Swap70, Switch-associated protein 70, Mus musculus (entries 1 to 157 of 314)

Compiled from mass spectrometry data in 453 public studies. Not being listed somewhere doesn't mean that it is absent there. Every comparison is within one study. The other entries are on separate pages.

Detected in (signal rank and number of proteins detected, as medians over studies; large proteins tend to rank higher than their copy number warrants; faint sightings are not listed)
- B cells [no. 88 of 6000 (3 studies, 84 to 130)]
- Hepa 1-6 cells [no. 110 of 7800 (1 study)]
- activated B cells [no. 130 of 7800 (2 studies, 93 to 170)]
- spleen B cells [no. 140 of 5900 (2 studies, 130 to 160)]
- bEnd.3 cells [no. 280 of 5300 (2 studies, 240 to 320)]
- spinal cord macrophages [no. 470 of 8400 (1 study)]
- peritoneal exudate cells [no. 360 of 4700 (1 study)]
- marginal zone B cells [no. 370 of 4900 (1 study)]
- splenic marginal zone B cells [no. 370 of 4900 (1 study)]
- blood basophils [no. 350 of 3700 (1 study)]
- peritoneal mast cells [no. 400 of 4700 (1 study)]
- B16 cells [no. 450 of 5600 (1 study)]
- Paneth cells [no. 460 of 4600 (1 study)]
- Paneth cells (Mus musculus with Salmonella enterica) [no. 480 of 4600 (1 study)]
- B16-F10 cells [no. 620 of 7400 (1 study)]
- preosteoclasts [no. 560 of 5600 (1 study)]
- lung fibroblasts [no. 670 of 7100 (1 study)]
- leukemia stem cells [no. 630 of 6100 (2 studies, 260 to 990)]
- cortical astrocytes [no. 670 of 6500 (1 study)]
- mast cells [no. 680 of 6600 (1 study)]
- spleen [no. 720 of 6300 (12 studies, middle half 270 to 1200)]
- blood progenitor cells [no. 860 of 8300 (1 study)]
- dorsal root ganglion macrophages [no. 420 of 1900 (1 study)]
- lymph node T cells [no. 890 of 7000 (1 study)]
- tenocytes [no. 870 of 6200 (1 study)]
- E0771 cells [no. 870 of 6000 (1 study)]
- podocytes [no. 990 of 7400 (1 study)]
- ML-1 cells [no. 960 of 7000 (1 study)]
- osteoclasts [no. 700 of 3400 (1 study)]
- RAW264.7 cells (Mus musculus with Streptococcus suis) [no. 640 of 2800 (1 study)]
- liver endothelial cells [no. 770 of 4100 (1 study)]
- activated CD4+ T cells [no. 840 of 4600 (2 studies, 750 to 940)]
- glomeruli [no. 1300 of 9700 (1 study)]
- immortalized macrophages [no. 910 of 4900 (1 study)]
- liver sinusoidal endothelial cells [no. 1100 of 6500 (1 study)]
- AML cells [no. 1000 of 5600 (1 study)]
- MutuDC cells [no. 1100 of 6400 (1 study)]
- macrophages [no. 1000 of 5500 (2 studies, 620 to 1400)]
- reticulocytes [no. 620 of 2000 (1 study)]
- LLC cells [no. 1000 of 5500 (1 study)]
- MH22a cells [no. 1100 of 6300 (1 study)]
- pericytes [no. 1000 of 5000 (1 study)]
- Hoxb8-derived macrophages [no. 1000 of 5100 (2 studies, 1000 to 1100)]
- Hoxb8-FL cells [no. 770 of 2600 (1 study)]
- visceral adipose tissue [no. 1400 of 8700 (1 study)]
- J774A.1 cells [no. 1200 of 5900 (1 study)]
- bone marrow [no. 1000 of 4400 (4 studies, 920 to 1700)]
- bone marrow-derived macrophages [no. 1100 of 5100 (11 studies, middle half 800 to 1200)]
- RAW264.7 cells [no. 1100 of 4900 (5 studies, 940 to 1400)]
- spinal cord neural stem cells [no. 1100 of 5400 (1 study)]
- forebrain [no. 1400 of 7600 (1 study)]
- glomerular endothelial cells [no. 1000 of 4000 (1 study)]
- splenic red pulp macrophages [no. 1300 of 6400 (1 study)]
- lung [no. 1200 of 5400 (20 studies, middle half 810 to 1600)]
- N9 microglia [no. 1300 of 6300 (1 study)]
- gonadal white adipocytes [no. 1500 of 7600 (1 study)]
- LM3 cells [no. 1300 of 5800 (1 study)]
- BV-2 cells [no. 1400 of 6000 (5 studies, 1000 to 2800)]
- mammary tumor cells [no. 930 of 2700 (1 study)]
- bone marrow inflammatory monocytes [no. 1500 of 6700 (1 study)]
- CGR8 cells [no. 1500 of 6000 (1 study)]
- spermatocytes [no. 1600 of 7000 (1 study)]
- bone marrow pro/pre-B cells [no. 1200 of 4200 (1 study)]
- immortalized bone marrow-derived macrophages [no. 1300 of 4400 (5 studies, 350 to 1800)]
- Ba/F3 cells [no. 1400 of 4900 (3 studies, 800 to 2000)]
- posterior presomitic mesoderm [no. 1700 of 7400 (1 study)]
- microglia [no. 1500 of 6000 (9 studies, middle half 1300 to 1900)]
- Hoxb8 progenitor cells [no. 1400 of 4800 (1 study)]
- forearm bone [no. 1600 of 6400 (1 study)]
- neural progenitor cells [no. 1400 of 4600 (2 studies, 1200 to 1600)]
- activated splenocytes [no. 1500 of 5000 (1 study)]
- femur [no. 1600 of 6200 (1 study)]
- embryo head [no. 1800 of 7400 (1 study)]
- BMA3.1A7 cells [no. 1600 of 5500 (1 study)]
- anterior presomitic mesoderm [no. 1800 of 7500 (1 study)]
- cultured microglia [no. 1800 of 7000 (1 study)]
- CLU177 cells [no. 1400 of 4100 (1 study)]
- pelvis [no. 1700 of 6100 (1 study)]
- neocortex [no. 1600 of 5100 (1 study)]
- NIH-3T3 cells [no. 1500 of 4900 (7 studies, 640 to 2500)]
- EpH4 cells [no. 940 of 1800 (1 study)]
- somites [no. 1900 of 7500 (1 study)]
- hematopoietic progenitor cells [no. 1800 of 6600 (1 study)]
- IMG microglial cells [no. 2000 of 7700 (2 studies, 1900 to 2100)]
- neural stem cells [no. 1400 of 4000 (3 studies, 1200 to 3100)]
- Th2 cells [no. 1900 of 7200 (2 studies, 1800 to 2000)]
- thymus [no. 2000 of 7900 (2 studies)]
- pre-B cells [no. 1200 of 3000 (2 studies, 530 to 2000)]
- naive CD4+ T cells [no. 1300 of 3100 (1 study)]
- embryonic fibroblasts [no. 1800 of 5900 (22 studies, middle half 1300 to 2200)]
- cecum [no. 1500 of 4200 (1 study)]
- ileum [no. 1800 of 6100 (1 study)]
- diaphragm [no. 1800 of 6100 (1 study)]
- alveolar type 2 cells [no. 1400 of 3700 (1 study)]
- subcutaneous white adipose tissue [no. 1800 of 6100 (3 studies, 1800 to 2500)]
- gonadal adipose tissue [no. 1900 of 6400 (1 study)]
- fibroblasts [no. 1900 of 6400 (2 studies, 660 to 3100)]
- kidney glomerulus [no. 2300 of 8800 (1 study)]
- bone marrow-derived macrophages (Mus musculus with Mycobacterium avium) [no. 1100 of 2100 (1 study)]
- C2C12 cells [no. 1900 of 6100 (2 studies, 1700 to 2200)]
- spermatogonia [no. 1900 of 5900 (2 studies, 1800 to 2000)]
- large intestine [no. 2100 of 7300 (1 study)]
- bone marrow-derived dendritic cells [no. 1400 of 2900 (2 studies, 1000 to 1700)]
- sciatic nerve [no. 1900 of 5500 (6 studies, 1000 to 2500)]
- cecal submucosal edema [no. 1100 of 2100 (1 study)]
- blood myeloid cells [no. 2000 of 6000 (1 study)]
- kidney medullary cells [no. 1600 of 4200 (1 study)]
- head [no. 1900 of 5800 (1 study)]
- calvaria [no. 1700 of 4600 (1 study)]
- mini-oocytes [no. 2000 of 6000 (1 study)]
- proximal colon [no. 2000 of 5900 (1 study)]
- cancer-associated fibroblasts [no. 1900 of 5500 (1 study)]
- Th17 cells [no. 2000 of 6000 (1 study)]
- muscle [no. 1500 of 3500 (1 study)]
- NSC-34 cells [no. 2000 of 6300 (1 study)]
- distal colon [no. 2000 of 6000 (1 study)]
- cardiac endothelial cells [no. 1200 of 2100 (1 study)]
- brown adipose tissue [no. 2000 of 6000 (5 studies, 1600 to 3500)]
- subcutaneous adipose tissue [no. 2100 of 6200 (2 studies, 1700 to 2400)]
- peritoneal macrophages [no. 2200 of 6800 (1 study)]
- lung adenocarcinoma cells [no. 1900 of 5500 (1 study)]
- epididymal white adipose tissue [no. 1900 of 5500 (4 studies, 1500 to 2600)]
- lung tumor [no. 1900 of 5000 (2 studies, 890 to 2800)]
- cortical GFP-negative cells [no. 1800 of 4700 (1 study)]
- embryo [no. 2000 of 5700 (1 study)]
- colon [no. 1900 of 4800 (7 studies, 1600 to 3500)]
- bone marrow monocytes [no. 1700 of 4100 (1 study)]
- hepatoma cells [no. 2500 of 8600 (1 study)]
- lineage-negative bone marrow cells [no. 1700 of 4000 (1 study)]
- blood plasma [no. 1400 of 2400 (1 study)]
- C2C12 myotubes [no. 2000 of 5400 (2 studies, 1700 to 2400)]
- granulosa cells [no. 1600 of 3200 (1 study)]
- peripheral nerve [no. 1500 of 2900 (1 study)]
- calvarial osteoblasts [no. 1900 of 4800 (1 study)]
- brain endothelial cells [no. 1800 of 4300 (5 studies, 750 to 2200)]
- intestine [no. 2400 of 7600 (3 studies, 1600 to 2600)]
- abscess interface (Mus musculus with Staphylococcus aureus) [no. 1300 of 2200 (1 study)]
- muscle stem cells [no. 2200 of 5900 (2 studies, 1200 to 3100)]
- CD8+ T cells [no. 2300 of 6700 (9 studies, middle half 2100 to 3100)]
- bone marrow-derived dendritic cells (Mus musculus with Murine coronavirus) [no. 1400 of 2600 (1 study)]
- forepaw [no. 1700 of 3500 (1 study)]
- lung neutrophils [no. 1800 of 4000 (2 studies, 1600 to 2000)]
- blastocyst [no. 1900 of 4400 (3 studies, 1200 to 2700)]
- bone marrow neutrophils [no. 1800 of 4000 (3 studies, 1800 to 2400)]
- embryonic stem cells [no. 2100 of 5000 (24 studies, middle half 1800 to 2600)]
- iKras PDAC cells [no. 2100 of 5100 (1 study)]
- T cells [no. 2400 of 6800 (2 studies, 2300 to 2600)]
- GT1-7 cells [no. 1800 of 3700 (1 study)]
- cerebrospinal fluid [no. 1600 of 2800 (1 study)]
- glomerulus [no. 2200 of 5100 (4 studies, 1800 to 2700)]
- preMegE bone marrow progenitors [no. 2000 of 4200 (1 study)]
- gastruloids [no. 2200 of 5000 (1 study)]
- pluripotent stem cells [no. 2600 of 7000 (1 study)]
- preCFU-E bone marrow progenitors [no. 2000 of 4400 (1 study)]
- cardiac outflow tract [no. 2500 of 6200 (1 study)]
- spinal cord stem cell cultures [no. 2200 of 4900 (1 study)]
- skin fibroblasts [no. 2300 of 5400 (1 study)]